## Proximity partners of casein kinase 1γ3 in human HEK293T cells (miniTurbo biotinylation)

Casein kinase 1γ3 (CSNK1G3) belongs to the palmitoylated, membrane-associated CK1γ subfamily. When overexpressed, it activates WNT/β-catenin signalling and promotes LRP6 phosphorylation. HEK293T cells stably expressing a miniTurbo–CSNK1G3 fusion were pulsed with biotin for 30 minutes, and biotinylated proteins were recovered on streptavidin. Controls were cells expressing miniTurbo alone that were labelled for 60 minutes.

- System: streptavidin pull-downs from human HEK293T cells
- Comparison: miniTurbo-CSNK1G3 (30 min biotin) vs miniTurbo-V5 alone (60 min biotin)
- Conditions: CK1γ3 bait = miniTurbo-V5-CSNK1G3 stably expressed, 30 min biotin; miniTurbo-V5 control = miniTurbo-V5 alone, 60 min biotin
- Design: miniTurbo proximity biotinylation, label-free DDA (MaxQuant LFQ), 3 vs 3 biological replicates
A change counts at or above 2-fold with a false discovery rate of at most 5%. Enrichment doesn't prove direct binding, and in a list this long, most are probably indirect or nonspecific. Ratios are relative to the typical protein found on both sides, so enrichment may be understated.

Of 1178 proteins compared, 190 were enriched.

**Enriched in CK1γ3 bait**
Gene	Fold	Same direction in	q
DSG2	940x	3/3	3e-05
TJP1	470x	3/3	3e-05
AHNAK	280x	3/3	0.0003
EPB41L2	230x	3/3	0.0003
KIDINS220	210x	3/3	0.0001
EPB41	84x	3/3	0.0003
JUP	79x	3/3	0.0001
SPTAN1	71x	3/3	4e-05
SPTBN2	64x	3/3	4e-05
MYO6	50x	3/3	0.0001
SPTBN1	39x	3/3	0.0003
SCRIB	31x	3/3	0.006
EPS15L1	30x	3/3	0.0002
IRS4	24x	3/3	0.0003
WDR6	19x	3/3	0.0007
PPFIA1	18x	3/3	0.002
ADD1	17x	3/3	0.009
DOCK7	14x	3/3	0.003
PKP4	12x	3/3	0.002
SYNRG	11x	3/3	0.01
MPRIP	10x	3/3	0.002
ZC3HAV1	10x	3/3	0.0003
STRN3	9.2x	3/3	0.002
WDR48	5.9x	2/2	0.04
PLEC	5.6x	3/3	0.03
STRN4	5.5x	3/3	0.008
AMOT	4.4x	3/3	0.008
SNX1	4.4x	3/3	0.02
LRCH2	3.9x	3/3	0.01
YWHAH	3.8x	3/3	0.03
SEPTIN7	3.6x	3/3	0.02
PALS1	3.6x	3/3	0.05
PGAM5	3.5x	3/3	0.03
PCCA	3.4x	3/3	0.04
RPL13	3.2x	3/3	0.03
MOB4	3.2x	3/3	0.04
CTTN	3.1x	3/3	0.02
SRRM2	3.1x	3/3	0.03
MRE11	2.9x	3/3	0.04

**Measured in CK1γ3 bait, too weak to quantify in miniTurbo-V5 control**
Gene	Replicates detected
CSNK1G3	3/3
SYTL4	3/3
CXADR	3/3
RUNDC3B	3/3
CTNNA1	3/3
ADD3	3/3
OCLN	3/3
CTNNB1	3/3
ZDHHC5	3/3
NECTIN2	3/3
DLG1	3/3
MINK1	3/3
RASAL2	3/3
RAB11FIP1	3/3
NISCH	3/3
SLC4A7	3/3
VANGL2	3/3
ROBO1	3/3
CDC42BPA	3/3
AHNAK2	3/3
APC	3/3
ZFYVE16	3/3
ANKRD26	3/3
PIK3R1	3/3
CCDC88A	3/3
SH3BP4	3/3
PLEKHA5	3/3
NOS1AP	3/3
ZDHHC8	3/3
DST	3/3
PIK3R2	3/3
FAM171A2	3/3
AKAP12	3/3
RAB11FIP5	3/3
XPR1	3/3
SLC12A2	3/3
SLITRK5	3/3
CASK	3/3
STOM	3/3
AGFG1	3/3
BLTP3B	3/3
ITGB1	3/3
CELSR2	3/3
LSR	3/3
PEAK1	3/3
PCDH9	3/3
MCAM	3/3
SNAP29	3/3
C1orf226	3/3
DVL2	3/3
SNTB2	3/3
TJP2	3/3
REPS1	3/3
RALGAPA1	3/3
TP53	3/3
FERMT2	3/3
SEMA4C	3/3
BCR	3/3
ADGRL2	3/3
RICTOR	3/3
OCRL	3/3
CDC42EP4	3/3
CDH2	3/3
ESYT1	3/3
TRIOBP	3/3
FLOT2	3/3
ADD2	3/3
CCDC102A	3/3
KIRREL1	3/3
CBY1	3/3
ROBO2	3/3
GFOD1	3/3
PTPN14	3/3
ARHGAP39	3/3
PICALM	3/3
ARHGAP21	3/3
FAM171A1	3/3
LLGL1	3/3
SRP14	3/3
MACF1	3/3
NOTCH2	3/3
GAB1	3/3
GRIPAP1	3/3
NF2	3/3
SNX5	3/3
OSBPL8	3/3
PARD3	3/3
EGFR	3/3
SLC12A6	3/3
PHACTR4	3/3
AMOTL1	3/3
LRCH3	3/3
PLCH1	3/3
PIK3R3	3/3
DLG5	3/3
FARP2	3/3
SRGAP2	3/3
PCDH10	3/3
LRIG3	3/3
SLC4A2	3/3
CDCA3	3/3
CDC42BPB	3/3
KIAA1549	3/3
LRBA	3/3
MAGI1	3/3
CC2D1A	3/3
BAIAP2	3/3
TIAM1	3/3
PLEKHA7	3/3
UNC5B	3/3
CNOT3	3/3
PHLDB1	3/3
Q6ZSR9	3/3
SDK1	3/3
DENND6A	3/3
SBF1	3/3
TMOD3	3/3
PLXNA1	3/3
PKN2	3/3
FLOT1	3/3
SIPA1L1	3/3
CDC20	3/3
SBF2	3/3
LRP2	3/3
ARHGAP32	3/3
EHBP1	3/3
MICAL3	3/3
CCDC8	3/3
PHLDB2	3/3
NEO1	3/3
RALGAPA2	3/3
DTNA	3/3
WASHC3	3/3
IGSF3	3/3
PPFIA3	3/3
IGF2BP2	3/3
CNKSR3/CNK3/IPCEF1	3/3
SIPA1L3	3/3
NAV1	3/3
IGF2R	3/3
LMTK2	3/3
ARHGAP22	3/3
TENM3	3/3
TANC1	3/3
WASHC2A	3/3
TENM4	3/3
RABGAP1	3/3
VCP	3/3
UACA	3/3
CEMIP2	3/3
AP4E1	3/3

Junctional and cortical proteins such as desmoglein-2, ZO-1, plakoglobin, occludin, α- and β-catenin and spectrins head the list. They appear with the palmitoyltransferase ZDHHC5 and the striatins STRN3 and STRN4, which are scaffolds of a PP2A phosphatase complex. Proximity labelling reports neighbours of an overexpressed bait within a few nanometres, not confirmed direct interactions.